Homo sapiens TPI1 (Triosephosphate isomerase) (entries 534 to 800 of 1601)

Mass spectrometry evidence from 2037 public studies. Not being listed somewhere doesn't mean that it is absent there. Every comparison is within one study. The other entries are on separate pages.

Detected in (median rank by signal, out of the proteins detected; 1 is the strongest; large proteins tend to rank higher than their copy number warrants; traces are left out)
• Huh7 cells (Homo sapiens with Zika virus) — rank 42 of 1800 (1 study)
• P12-ICHIKAWA cells — rank 57 of 3300 (1 study)
• HFFF2 cells (Homo sapiens with Human betaherpesvirus 5) — rank 82 of 6800 (1 study)
• SK-MEL-28 cells — rank 83 of 7000 (2 studies, 50 to 120)
• NCI-H838 cells — rank 56 of 3100 (1 study)
• T2 cells — rank 69 of 4700 (1 study)
• exocrine pancreas parenchyma — rank 50 of 2500 (1 study)
• SET-2 cells — rank 78 of 5900 (1 study)
• blastocyst — rank 77 of 5800 (1 study)
• HCC1937 cells — rank 65 of 4100 (1 study)
• A431 cells — rank 80 of 6200 (4 studies, 30 to 230)
• cerebellar cortex — rank 34 of 1100 (2 studies, 12 to 57)
• OVCAR-3 cells — rank 88 of 7300 (3 studies, 51 to 200)
• Expi293F cells — rank 60 of 3400 (1 study)
• A549 cells (Homo sapiens with Influenza A virus) — rank 86 of 7100 (4 studies, 42 to 160)
• metastatic tumor — rank 47 of 2100 (1 study)
• RERF-LC-KJ cells — rank 59 of 3300 (1 study)
• infrarenal aorta — rank 50 of 2300 (1 study)
• tonsil — rank 62 of 3600 (2 studies, 50 to 74)
• WI-38 cells — rank 52 of 2500 (1 study)
• left ventricle — rank 74 of 5000 (5 studies, 37 to 95)
• astrocytes (Homo sapiens with Human immunodeficiency virus 1 with Severe acute respiratory syndrome coronavirus 2) — rank 78 of 5600 (1 study)
• adipose-derived stem cells — rank 58 of 3100 (1 study)
• skin tumor — rank 62 of 3500 (2 studies, 58 to 66)
• pancreatic tumor epithelium — rank 59 of 3200 (1 study)
• Burkitt lymphoma tumor — rank 73 of 4900 (1 study)
• frontal lobe — rank 57 of 3000 (1 study)
• liver metastasis — rank 88 of 7000 (1 study)
• iPSC-derived astrocytes — rank 87 of 6800 (4 studies, 31 to 200)
• neural stem cells — rank 97 of 8400 (2 studies, 26 to 170)
• stem cell-derived cerebral organoids — rank 79 of 5600 (1 study)
• Hs 766T cells — rank 52 of 2400 (2 studies, 45 to 59)
• upper respiratory tract swabs (Homo sapiens with Severe acute respiratory syndrome coronavirus 2) — rank 37 of 1200 (1 study)
• BT12 cells — rank 52 of 2400 (1 study)
• ovary — rank 64 of 3600 (2 studies, 60 to 69)
• B-ALL cells — rank 46 of 1800 (1 study)
• cervical squamous cell carcinoma cells — rank 86 of 6300 (1 study)
• LNCaP-abl cells — rank 47 of 1900 (1 study)
• high-grade glioma — rank 64 of 3500 (2 studies, 24 to 100)
• pericytes — rank 88 of 6500 (1 study)
• OE33 cells — rank 74 of 4600 (2 studies, 59 to 89)
• right atrium — rank 80 of 5200 (2 studies, 38 to 120)
• KARPAS-45 cells — rank 64 of 3400 (1 study)
• epidermis of skin equivalent — rank 67 of 3700 (1 study)
• SiHa cells — rank 42 of 1400 (1 study)
• meibomian gland carcinoma cells — rank 68 of 3800 (1 study)
• PC-3 and PC-3M cells — rank 57 of 2600 (1 study)
• teratoma — rank 65 of 3400 (1 study)
• trophectoderm stem cells — rank 61 of 3000 (1 study)
• dental pulp — rank 33 of 870 (1 study)
• parietal cortex — rank 68 of 3700 (1 study)
• ReN-derived astrocytes — rank 54 of 2300 (1 study)
• maternal-fetal contact region — rank 39 of 1200 (1 study)
• iris — rank 59 of 2800 (1 study)
• LGG275 astrocytoma cells — rank 82 of 5300 (1 study)
• colon — rank 59 of 2700 (11 studies, middle half 55 to 80)
• myocardium — rank 60 of 2800 (1 study)
• JHOC-5 cells — rank 94 of 6900 (2 studies, 54 to 130)
• OVSAHO cells — rank 80 of 5000 (1 study)
• umbilical vein endothelial cells — rank 73 of 4100 (6 studies, 31 to 120)
• glioblastoma tumor — rank 64 of 3100 (1 study)
• EGI-1 cells — rank 87 of 5800 (1 study)
• NCM460 cells — rank 42 of 1300 (1 study)
• stratum corneum — rank 49 of 1800 (2 studies, 44 to 54)
• SCC13 cells — rank 76 of 4400 (1 study)
• gingival fibroblasts (Homo sapiens with Human alphaherpesvirus 1) — rank 83 of 5200 (1 study)
• B cells — rank 62 of 2900 (3 studies, 32 to 370)
• DU145 cells — rank 91 of 6200 (2 studies, 71 to 110)
• MAST109 cells — rank 110 of 8700 (1 study)
• BT-20 cells — rank 90 of 6000 (2 studies, 66 to 120)
• platelets — rank 65 of 3100 (7 studies, 48 to 110)
• peripheral blood AML blasts — rank 87 of 5500 (1 study)
• decidua — rank 51 of 1900 (1 study)
• ovarian carcinoma — rank 78 of 4400 (1 study)
• OCI cells — rank 63 of 2900 (1 study)
• ocular surface — rank 47 of 1600 (1 study)
• ABC-1 cells — rank 68 of 3300 (1 study)
• Mast97 cells — rank 110 of 8700 (1 study)
• cartilage — rank 30 of 620 (1 study)
• MO3.13 cells — rank 52 of 1800 (4 studies, 30 to 140)
• melanoma — rank 100 of 7300 (3 studies, 27 to 140)
• hepatocyte-like cells — rank 70 of 3300 (1 study)
• femoral artery — rank 74 of 3600 (1 study)
• hCMEC/D3 cells — rank 91 of 5500 (2 studies, 28 to 150)
• Calu-3 cells — rank 110 of 7400 (2 studies, 26 to 190)
• KURAMOCHI cells — rank 88 of 5100 (1 study)
• ERα-CALUX cells — rank 85 of 4700 (1 study)
• coronary artery endothelial cells — rank 78 of 3900 (4 studies, 59 to 170)
• CD8+ CAR-T cells — rank 99 of 6400 (1 study)
• Jurkat cells — rank 88 of 5000 (20 studies, middle half 67 to 170)
• MOLT-4 cells — rank 94 of 5600 (2 studies, 48 to 140)
• semen — rank 44 of 1300 (2 studies, 41 to 48)
• GP2d cells — rank 99 of 6200 (1 study)
• HFFF-TERT fibroblasts (Homo sapiens with Vaccinia virus) — rank 100 of 6900 (2 studies, 81 to 130)
• bladder cancer cell lines — rank 88 of 4900 (1 study)
• C-33 A cells — rank 47 of 1400 (1 study)
• liver — rank 87 of 4700 (21 studies, middle half 62 to 140)
• urothelial cells (Homo sapiens with BK polyomavirus) — rank 110 of 7500 (1 study)
• low-density neutrophils — rank 73 of 3200 (1 study)
• reticulocytes — rank 44 of 1200 (1 study)
• 92-1 cells — rank 70 of 2900 (1 study)
• BxPC-3 cells — rank 69 of 2800 (4 studies, 36 to 94)
• breast tumor — rank 74 of 3200 (9 studies, middle half 64 to 140)
• oral squamous cell carcinoma — rank 88 of 4600 (1 study)
• prostate — rank 66 of 2500 (5 studies, 40 to 110)
• interventricular septum — rank 97 of 5400 (1 study)
• LM2 cells — rank 110 of 7400 (1 study)
• foreskin fibroblasts — rank 72 of 3000 (3 studies, 40 to 440)
• tumor — rank 100 of 6200 (1 study)
• iPSC-derived cardiomyocyte differentiation culture — rank 87 of 4400 (1 study)
• endometrial stromal cells — rank 47 of 1300 (1 study)
• C-28/I2 cells — rank 82 of 3800 (1 study)
• A673 cells — rank 100 of 5900 (2 studies, 72 to 130)
• aortic smooth muscle cells — rank 97 of 5300 (1 study)
• monocyte-derived macrophages — rank 79 of 3400 (11 studies, middle half 62 to 140)
• lymph node perfusate — rank 52 of 1500 (1 study)
• bone marrow stromal cells — rank 72 of 2800 (2 studies, 31 to 110)
• epiretinal membrane — rank 46 of 1200 (1 study)
• 2-cell embryo — rank 110 of 6100 (1 study)
• kidney cortex — rank 76 of 3100 (3 studies, 66 to 84)
• honeycomb cyst airway — rank 81 of 3500 (1 study)
• HFF-1 cells (Homo sapiens with Human betaherpesvirus 5) — rank 97 of 5100 (1 study)
• urothelial cells — rank 120 of 7500 (1 study)
• SNU-475 cells — rank 44 of 1000 (1 study)
• hepatocytes — rank 82 of 3500 (7 studies, 32 to 300)
• primary hepatocytes — rank 97 of 4900 (3 studies, 90 to 140)
• lung adenocarcinoma cells — rank 100 of 5600 (3 studies, 46 to 110)
• A549 cells (Homo sapiens with Human adenovirus C serotype 5) — rank 100 of 5600 (1 study)
• lung — rank 77 of 3100 (11 studies, middle half 36 to 130)
• occipital cortex — rank 86 of 3800 (1 study)
• TEX cells — rank 120 of 6800 (1 study)
• Huh7 cells (Homo sapiens with MERS coronavirus) — rank 120 of 6900 (1 study)
• GSC456 glioblastoma stem cells — rank 120 of 7000 (1 study)
• MEL202 R625G-DEG cells — rank 130 of 7900 (1 study)
• cardiac microtissue — rank 82 of 3300 (1 study)
• LUHMES cells — rank 98 of 4700 (2 studies, 84 to 110)
• HFFF-TERT fibroblasts — rank 120 of 6900 (2 studies, 81 to 160)
• oral squamous cell carcinoma tissue — rank 59 of 1700 (1 study)
• neutrophils — rank 77 of 2900 (5 studies, 62 to 120)
• H460 cells — rank 99 of 4800 (2 studies, 58 to 140)
• HaCaT cells (Homo sapiens with Human alphaherpesvirus 1) — rank 110 of 5800 (1 study)
• BE(2)-C cells — rank 110 of 5400 (2 studies, 74 to 140)
• endometrial organoids — rank 47 of 1100 (1 study)
• appendix — rank 65 of 2000 (1 study)
• MCF7 and T47D cells — rank 130 of 7400 (1 study)
• mesangial cells — rank 120 of 6800 (1 study)
• anus — rank 75 of 2600 (1 study)
• MCF7-TR cells — rank 53 of 1300 (1 study)
• RMG-1 cells — rank 75 of 2500 (1 study)
• red blood cells — rank 33 of 490 (9 studies, middle half 28 to 38)
• pancreas — rank 76 of 2600 (7 studies, 9 to 130)
• osteosarcoma cells — rank 130 of 7100 (1 study)
• Huh7 cells (Homo sapiens with Dengue virus) — rank 64 of 1800 (1 study)
• 1BR3-hTERT cells — rank 130 of 7400 (1 study)
• placenta — rank 60 of 1600 (3 studies, 36 to 110)
• renal proximal tubular epithelial cells — rank 130 of 7500 (1 study)
• HCCLM3 cells — rank 120 of 5800 (1 study)
• renal proximal tubular epithelial cells (Homo sapiens with BK polyomavirus) — rank 130 of 7500 (1 study)
• liver sinusoidal endothelial cells — rank 130 of 6800 (1 study)
• colon organoids — rank 89 of 3300 (3 studies, 13 to 100)
• acute myeloid leukemia cells — rank 100 of 4300 (1 study)
• HEK293 Flp-In cells — rank 140 of 8400 (1 study)
• Patu-T cells — rank 82 of 2800 (1 study)
• tear fluid — rank 72 of 2100 (8 studies, middle half 58 to 88)
• white blood cells — rank 72 of 2100 (2 studies, 34 to 110)
• blood neutrophils — rank 93 of 3500 (10 studies, middle half 72 to 120)
• H1792 cells — rank 85 of 2900 (1 study)
• HFFF-TERT fibroblasts (Homo sapiens with Human betaherpesvirus 5) — rank 130 of 7000 (2 studies, 130 to 140)
• A549 cells (Homo sapiens with Simian adenovirus Y25 with Severe acute respiratory syndrome coronavirus 2) — rank 130 of 6400 (1 study)
• esophageal epithelium — rank 80 of 2500 (1 study)
• gingival crevicular fluid (Homo sapiens with microbial community) — rank 80 of 2500 (1 study)
• seminal vesicle — rank 69 of 1800 (1 study)
• HCT-15 cells — rank 120 of 5900 (2 studies, 53 to 200)
• NLF cells — rank 97 of 3600 (1 study)
• iPSC-derived cortical neurons — rank 120 of 5500 (2 studies, 33 to 210)
• intermediate monocytes — rank 100 of 4100 (1 study)
• substantia nigra — rank 93 of 3200 (4 studies, 54 to 120)
• iPS cells — rank 95 of 3400 (5 studies, 72 to 200)
• exocrine pancreas — rank 120 of 5800 (2 studies, 110 to 140)
• HCC38 cells — rank 51 of 960 (1 study)
• colorectal cancer organoids — rank 110 of 4600 (4 studies, 16 to 220)
• medulla oblongata — rank 91 of 2900 (1 study)
• skin — rank 71 of 1800 (17 studies, middle half 64 to 92)
• valve interstitial cells — rank 150 of 7600 (1 study)
• kidney tubules — rank 120 of 5000 (1 study)
• differentiated SH-SY5Y cells — rank 63 of 1300 (1 study)
• RD cells (Homo sapiens with Enterovirus A71) — rank 89 of 2600 (1 study)
• iPSC-derived podocytes — rank 100 of 3400 (1 study)
• HEK293T cells (Homo sapiens with Human immunodeficiency virus 2) — rank 50 of 820 (1 study)
• subcutaneous adipose tissue — rank 98 of 3100 (4 studies, 38 to 190)
• left atrial appendage — rank 82 of 2200 (1 study)
• PEO1 cells — rank 140 of 6300 (1 study)
• NCI-H660 cells — rank 170 of 9500 (1 study)
• mammary epithelial and breast cancer cell lines — rank 120 of 4300 (1 study)
• heart — rank 86 of 2400 (6 studies, 28 to 200)
• thoracic aorta — rank 150 of 6800 (1 study)
• tubulointerstitium — rank 64 of 1300 (1 study)
• gingiva — rank 68 of 1400 (1 study)
• KYSE-270 cells — rank 160 of 8300 (1 study)
• lens — rank 54 of 880 (2 studies, 40 to 67)
• midbrain organoids — rank 120 of 4400 (2 studies, 50 to 190)
• THP-1 macrophages — rank 100 of 3200 (11 studies, middle half 94 to 130)
• NALM-6 cells — rank 160 of 8100 (1 study)
• seminal plasma — rank 51 of 780 (1 study)
• pancreatic stroma — rank 82 of 2000 (1 study)
• colon goblet cells — rank 150 of 6800 (1 study)
• IMR-90 cells — rank 160 of 7500 (1 study)
• skull — rank 120 of 4200 (2 studies, 54 to 180)
• bile duct — rank 97 of 2800 (2 studies, 56 to 140)
• duodenum — rank 68 of 1300 (2 studies, 50 to 85)
• Flp-In 293 cells — rank 160 of 7700 (1 study)
• tumor-associated macrophages — rank 130 of 4700 (2 studies, 86 to 170)
• BT-549 cells — rank 140 of 5900 (4 studies, 49 to 370)
• small airway — rank 96 of 2600 (1 study)
• medial ganglionic eminence — rank 52 of 760 (1 study)
• skeletal muscle myotubes — rank 110 of 3400 (2 studies, 52 to 170)
• sonicate fluid — rank 82 of 1900 (2 studies, 39 to 130)
• circulating osteoprogenitor cells — rank 100 of 2900 (1 study)
• fibroblasts — rank 150 of 5700 (6 studies, 39 to 210)
• CuFi-5 cells — rank 120 of 3700 (1 study)
• HEK293T cells (Homo sapiens with Human immunodeficiency virus 1) — rank 55 of 800 (1 study)
• sweat — rank 60 of 920 (2 studies, 57 to 62)
• bone marrow reticulocytes — rank 82 of 1700 (1 study)
• placental villi (Homo sapiens with Zika virus) — rank 110 of 3200 (1 study)
• cerebellar white matter — rank 59 of 890 (1 study)
• THP-1 cells (Homo sapiens with Semliki Forest virus) — rank 140 of 4900 (1 study)
• RT-112 cells — rank 100 of 2600 (2 studies, 90 to 110)
• lung airway cells — rank 77 of 1500 (1 study)
• breast lobules — rank 60 of 900 (1 study)
• HFFF2 cells — rank 160 of 6700 (1 study)
• outer annulus fibrosus — rank 79 of 1500 (1 study)
• visceral adipose tissue — rank 97 of 2300 (3 studies, 35 to 110)
• lung alveoli — rank 84 of 1700 (1 study)
• esophagus — rank 110 of 2800 (6 studies, 54 to 360)
• carotid artery — rank 72 of 1200 (2 studies, 70 to 73)
• SU.86.86 cells — rank 180 of 7900 (1 study)
• NCI-H1568 cells — rank 180 of 7200 (1 study)
• mature scar — rank 78 of 1400 (1 study)
• abdominal aorta — rank 51 of 600 (1 study)
• skeletal muscle organoids — rank 63 of 920 (1 study)
• thrombus — rank 88 of 1800 (2 studies, 60 to 120)
• breast — rank 100 of 2300 (6 studies, 81 to 170)
• skull bone marrow — rank 140 of 4300 (1 study)
• meninges — rank 110 of 2800 (2 studies, 56 to 170)
• fibroblastic foci — rank 94 of 2000 (2 studies, 73 to 120)
• SW480 and SW620 cells — rank 130 of 3700 (1 study)
• dorsal subventricular zone — rank 59 of 770 (1 study)
• T47D cells — rank 140 of 4300 (8 studies, middle half 91 to 360)
• germinal vesicle oocytes — rank 160 of 6000 (1 study)
• aortic valve — rank 130 of 3800 (1 study)
• lateral ganglionic eminence — rank 60 of 770 (1 study)
• KM12 cells — rank 160 of 5500 (2 studies, 29 to 290)
• melanoma tumor — rank 110 of 2700 (1 study)
• embryonic stem cells — rank 180 of 7100 (6 studies, 21 to 1400)
• epithelium overlying fibroblastic foci — rank 110 of 2500 (1 study)
• uterine fluid — rank 110 of 2400 (1 study)
• hepatic stellate cells — rank 180 of 6400 (1 study)
• HSC-6 cells — rank 120 of 3200 (1 study)
• fibroblasts (Homo sapiens with Murine respirovirus) — rank 190 of 7300 (1 study)
• spinal cord — rank 63 of 820 (1 study)
• transplanted colon organoids — rank 150 of 4700 (1 study)
• MRC-5 cells (Homo sapiens with Simian adenovirus Y25 with Severe acute respiratory syndrome coronavirus 2) — rank 170 of 5900 (1 study)
• olfactory mucosa — rank 130 of 3300 (1 study)
• thyroid — rank 98 of 1900 (3 studies, 19 to 170)
• SW1710 cells — rank 110 of 2500 (1 study)
• cerebral arteries — rank 46 of 430 (1 study)
• prostate cancer cells — rank 150 of 4500 (4 studies, 39 to 330)